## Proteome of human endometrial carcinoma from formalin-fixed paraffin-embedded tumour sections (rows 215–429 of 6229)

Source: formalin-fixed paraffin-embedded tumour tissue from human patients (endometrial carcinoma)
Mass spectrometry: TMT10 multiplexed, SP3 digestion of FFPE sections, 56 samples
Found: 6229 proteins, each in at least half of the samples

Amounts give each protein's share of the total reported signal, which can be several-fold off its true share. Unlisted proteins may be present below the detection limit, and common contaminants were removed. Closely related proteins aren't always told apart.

MACROH2A1 (Core histone macro-H2A.1)  0.075%
SEPTIN9 (Septin-9)  0.074%
MDH1 (Malate dehydrogenase, cytoplasmic)  0.074%
RPL3 (Large ribosomal subunit protein uL3)  0.074%
RPS10 (Small ribosomal subunit protein eS10)  0.074%
ADAR (Double-stranded RNA-specific adenosine deaminase)  0.073%
CAP1 (Adenylyl cyclase-associated protein 1)  0.073%
RPL5 (Large ribosomal subunit protein uL18)  0.073%
HP1BP3 (Heterochromatin protein 1-binding protein 3)  0.073%
FBN2 (Fibrillin-2)  0.073%
LMOD1 (Leiomodin-1)  0.072%
SYNE2 (Nesprin-2)  0.072%
HSPE1 (10 kDa heat shock protein, mitochondrial)  0.072%
AGRN (Agrin)  0.072%
FUBP1 (Far upstream element-binding protein 1)  0.071%
ALDH9A1 (4-trimethylaminobutyraldehyde dehydrogenase)  0.071%
SRRM2 (Serine/arginine repetitive matrix protein 2)  0.071%
RAB1A (Ras-related protein Rab-1A)  0.071%
HK1 (Hexokinase-1)  0.07%
MATR3 (Matrin-3)  0.07%
LAP3 (Cytosol aminopeptidase)  0.07%
NNT (NAD(P) transhydrogenase, mitochondrial)  0.07%
TUFM (Elongation factor Tu, mitochondrial)  0.07%
RPL6 (Large ribosomal subunit protein eL6)  0.07%
CNDP2 (Cytosolic non-specific dipeptidase)  0.07%
EEA1 (Early endosome antigen 1)  0.069%
SAFB (Scaffold attachment factor B1)  0.069%
IGHA1 (Immunoglobulin heavy constant alpha 1)  0.069%
DCTN1 (Dynactin subunit 1)  0.069%
NES (Nestin)  0.069%
PPIB (Peptidyl-prolyl cis-trans isomerase B)  0.069%
ATP2B4 (Plasma membrane calcium-transporting ATPase 4)  0.069%
LAMB2 (Laminin subunit beta-2)  0.069%
PFN1 (Profilin-1)  0.068%
CCT5 (T-complex protein 1 subunit epsilon)  0.068%
HYOU1 (Hypoxia up-regulated protein 1)  0.068%
PRPF8 (Pre-mRNA-processing-splicing factor 8)  0.068%
DDX1 (ATP-dependent RNA helicase DDX1)  0.068%
HNRNPDL (Heterogeneous nuclear ribonucleoprotein D-like)  0.068%
RPS19 (Small ribosomal subunit protein eS19)  0.067%
FGB (Fibrinogen beta chain)  0.067%
FH (Fumarate hydratase, mitochondrial)  0.067%
CCT3 (T-complex protein 1 subunit gamma)  0.067%
CANX (Calnexin)  0.066%
RPL24 (Large ribosomal subunit protein eL24)  0.066%
LIMA1 (LIM domain and actin-binding protein 1)  0.066%
KIAA1217 (Sickle tail protein homolog)  0.066%
RPS6 (Small ribosomal subunit protein eS6)  0.066%
TNKS1BP1 (182 kDa tankyrase-1-binding protein)  0.066%
THRAP3 (Thyroid hormone receptor-associated protein 3)  0.066%
HADHB (Trifunctional enzyme subunit beta, mitochondrial)  0.065%
YWHAE (14-3-3 protein epsilon)  0.065%
CCAR2 (Cell cycle and apoptosis regulator protein 2)  0.065%
ANXA5 (Annexin A5)  0.065%
HBA1 (Hemoglobin subunit alpha)  0.065%
RPL7 (Large ribosomal subunit protein uL30)  0.065%
EEF1G (Elongation factor 1-gamma)  0.065%
CSRP1 (Cysteine and glycine-rich protein 1)  0.065%
MAP1B (Microtubule-associated protein 1B)  0.065%
DHX15 (ATP-dependent RNA helicase DHX15)  0.065%
ALDH2 (Aldehyde dehydrogenase, mitochondrial)  0.064%
COPB2 (Coatomer subunit beta')  0.064%
PRRC2C (Protein PRRC2C)  0.064%
AHNAK2 (Protein AHNAK2)  0.064%
TES (Testin)  0.064%
PDLIM5 (PDZ and LIM domain protein 5)  0.064%
IGLC2 (Immunoglobulin lambda constant 2)  0.064%
TAGLN2 (Transgelin-2)  0.064%
POSTN (Periostin)  0.064%
PHB2 (Prohibitin-2)  0.064%
TOP2B (DNA topoisomerase 2-beta)  0.064%
TCP1 (T-complex protein 1 subunit alpha)  0.064%
KIF5B (Kinesin-1 heavy chain)  0.064%
MTDH (Protein LYRIC)  0.064%
CTTN (Src substrate cortactin)  0.063%
ATP5F1C (ATP synthase F(1) complex subunit gamma, mitochondrial)  0.063%
SSB (Lupus La protein)  0.063%
A2M (Alpha-2-macroglobulin)  0.063%
MACROH2A2 (Core histone macro-H2A.2)  0.063%
SOD1 (Superoxide dismutase [Cu-Zn])  0.063%
ACTR2 (Actin-related protein 2)  0.063%
RTCB (RNA-splicing ligase RtcB homolog)  0.063%
PA2G4 (Proliferation-associated protein 2G4)  0.063%
RPL23A (Large ribosomal subunit protein uL23)  0.063%
CTSD (Cathepsin D)  0.062%
LTA4H (Leukotriene A-4 hydrolase)  0.062%
ANXA4 (Annexin A4)  0.062%
PYGB (Glycogen phosphorylase, brain form)  0.062%
ADH5 (Alcohol dehydrogenase class-3)  0.062%
CALR (Calreticulin)  0.061%
IGHG1 (Immunoglobulin heavy constant gamma 1)  0.061%
ACLY (ATP-citrate synthase)  0.061%
RPL13 (Large ribosomal subunit protein eL13)  0.061%
NPEPPS (Puromycin-sensitive aminopeptidase)  0.061%
HMGB1 (High mobility group protein B1)  0.06%
EPPK1 (Epiplakin)  0.06%
NASP (Nuclear autoantigenic sperm protein)  0.06%
CNN2 (Calponin-2)  0.06%
MECP2 (Methyl-CpG-binding protein 2)  0.06%
CCT4 (T-complex protein 1 subunit delta)  0.06%
PLIN4 (Perilipin-4)  0.06%
GSTP1 (Glutathione S-transferase P)  0.06%
TP53BP1 (TP53-binding protein 1)  0.06%
CTNND1 (Catenin delta-1)  0.06%
SELENBP1 (Methanethiol oxidase)  0.059%
COPA (Coatomer subunit alpha)  0.059%
RAC1 (Ras-related C3 botulinum toxin substrate 1)  0.059%
UGGT1 (UDP-glucose:glycoprotein glucosyltransferase 1)  0.059%
SORBS1 (Sorbin and SH3 domain-containing protein 1)  0.059%
H1-0 (Histone H1.0)  0.059%
SERPINH1 (Serpin H1)  0.058%
LCP1 (Plastin-2)  0.058%
RPS4X (Small ribosomal subunit protein eS4, X isoform)  0.058%
SYNCRIP (Heterogeneous nuclear ribonucleoprotein Q)  0.058%
SMC3 (Structural maintenance of chromosomes protein 3)  0.058%
KHDRBS1 (KH domain-containing, RNA-binding, signal transduction-associated protein 1)  0.058%
EIF4A1 (Eukaryotic initiation factor 4A-I)  0.058%
SF3B2 (Splicing factor 3B subunit 2)  0.058%
GOLGB1 (Golgin subfamily B member 1)  0.058%
EEF1D (Elongation factor 1-delta)  0.057%
EIF4B (Eukaryotic translation initiation factor 4B)  0.057%
RPL8 (Large ribosomal subunit protein uL2)  0.057%
RPL14 (Large ribosomal subunit protein eL14)  0.057%
C4B (Complement C4-B)  0.057%
PRKCSH (Glucosidase 2 subunit beta)  0.057%
DLD (Dihydrolipoyl dehydrogenase, mitochondrial)  0.056%
PML (Protein PML)  0.056%
SMTN (Smoothelin)  0.056%
PLIN3 (Perilipin-3)  0.056%
LRRC59 (Leucine-rich repeat-containing protein 59)  0.056%
IGKC (Immunoglobulin kappa constant)  0.056%
FGG (Fibrinogen gamma chain)  0.055%
MYO1C (Unconventional myosin-Ic)  0.055%
FBLN1 (Fibulin-1)  0.055%
VARS1 (Valine--tRNA ligase)  0.055%
SNRNP200 (U5 small nuclear ribonucleoprotein 200 kDa helicase)  0.055%
PGD (6-phosphogluconate dehydrogenase, decarboxylating)  0.055%
PSMC1 (26S proteasome regulatory subunit 4)  0.055%
AKR1A1 (Aldo-keto reductase family 1 member A1)  0.055%
EIF3CL (Eukaryotic translation initiation factor 3 subunit C-like protein)  0.055%
AIFM1 (Apoptosis-inducing factor 1, mitochondrial)  0.054%
DDX46 (Probable ATP-dependent RNA helicase DDX46)  0.054%
LGALS1 (Galectin-1)  0.054%
SEPTIN2 (Septin-2)  0.054%
HNRNPR (Heterogeneous nuclear ribonucleoprotein R)  0.054%
RUVBL2 (RuvB-like 2)  0.054%
CAST (Calpastatin)  0.054%
IFI16 (Gamma-interferon-inducible protein 16)  0.053%
ALDH7A1 (Alpha-aminoadipic semialdehyde dehydrogenase)  0.053%
FAM120A (Constitutive coactivator of PPAR-gamma-like protein 1)  0.053%
CFH (Complement factor H)  0.053%
PDLIM1 (PDZ and LIM domain protein 1)  0.053%
SF3B3 (Splicing factor 3B subunit 3)  0.053%
ATIC (Bifunctional purine biosynthesis protein ATIC)  0.053%
CORO1A (Coronin-1A)  0.053%
STAT1 (Signal transducer and activator of transcription 1-alpha/beta)  0.053%
GTF2I (General transcription factor II-I)  0.053%
HCFC1 (Host cell factor 1)  0.052%
COL4A2 (Collagen alpha-2(IV) chain)  0.052%
RAD50 (DNA repair protein RAD50)  0.052%
CCT6A (T-complex protein 1 subunit zeta)  0.052%
SRSF1 (Serine/arginine-rich splicing factor 1)  0.052%
PPP1R12A (Protein phosphatase 1 regulatory subunit 12A)  0.052%
PHGDH (D-3-phosphoglycerate dehydrogenase)  0.052%
CAPS (Calcyphosin)  0.052%
FLII (Protein flightless-1 homolog)  0.052%
USP5 (Ubiquitin carboxyl-terminal hydrolase 5)  0.052%
ILK (Scaffold protein ILK)  0.051%
H2BC14 (Histone H2B type 1-M)  0.051%
ST13 (Hsc70-interacting protein)  0.051%
FKBP4 (Peptidyl-prolyl cis-trans isomerase FKBP4)  0.051%
ITGA6 (Integrin alpha-6)  0.051%
EIF3A (Eukaryotic translation initiation factor 3 subunit A)  0.051%
APOB (Apolipoprotein B-100)  0.051%
IGLL5 (Immunoglobulin lambda-like polypeptide 5)  0.051%
SAMHD1 (Deoxynucleoside triphosphate triphosphohydrolase SAMHD1)  0.051%
TGFBI (Transforming growth factor-beta-induced protein ig-h3)  0.05%
DDX3X (ATP-dependent RNA helicase DDX3X)  0.05%
GSR (Glutathione reductase, mitochondrial)  0.05%
AK2 (Adenylate kinase 2, mitochondrial)  0.05%
PSMA1 (Proteasome subunit alpha type-1)  0.049%
AHCY (Adenosylhomocysteinase)  0.049%
TJP1 (Tight junction protein 1)  0.049%
RPL10 (Large ribosomal subunit protein uL16)  0.049%
DSG2 (Desmoglein-2)  0.049%
RSL1D1 (Ribosomal L1 domain-containing protein 1)  0.049%
ACAT1 (Acetyl-CoA acetyltransferase, mitochondrial)  0.049%
IGHG2 (Immunoglobulin heavy constant gamma 2)  0.049%
EIF5A (Eukaryotic translation initiation factor 5A-1)  0.049%
SON (Protein SON)  0.049%
CTNNB1 (Catenin beta-1)  0.049%
PSMC3 (26S proteasome regulatory subunit 6A)  0.048%
RPLP0 (Large ribosomal subunit protein uL10)  0.048%
IGHM (Immunoglobulin heavy constant mu)  0.048%
FARSB (Phenylalanine--tRNA ligase beta subunit)  0.048%
HSD17B4 (Peroxisomal multifunctional enzyme type 2)  0.048%
TAF15 (TATA-binding protein-associated factor 2N)  0.048%
HMGN2 (Non-histone chromosomal protein HMG-17)  0.048%
PRDX5 (Peroxiredoxin-5, mitochondrial)  0.048%
TPM4 (Tropomyosin alpha-4 chain)  0.047%
CFB (Complement factor B)  0.047%
MYO6 (Unconventional myosin-VI)  0.047%
PPM1G (Protein phosphatase 1G)  0.047%
BGN (Biglycan)  0.047%
KANK2 (KN motif and ankyrin repeat domain-containing protein 2)  0.047%
CS (Citrate synthase, mitochondrial)  0.047%
SLC25A5 (ADP/ATP translocase 2)  0.047%
KARS1 (Lysine--tRNA ligase)  0.047%
ACADVL (Very long-chain specific acyl-CoA dehydrogenase, mitochondrial)  0.047%
PPA1 (Inorganic pyrophosphatase)  0.047%
PHB1 (Prohibitin 1)  0.047%
CORO1C (Coronin-1C)  0.047%
LARP1 (La-related protein 1)  0.046%
EFTUD2 (116 kDa U5 small nuclear ribonucleoprotein component)  0.046%
RPS20 (Small ribosomal subunit protein uS10)  0.046%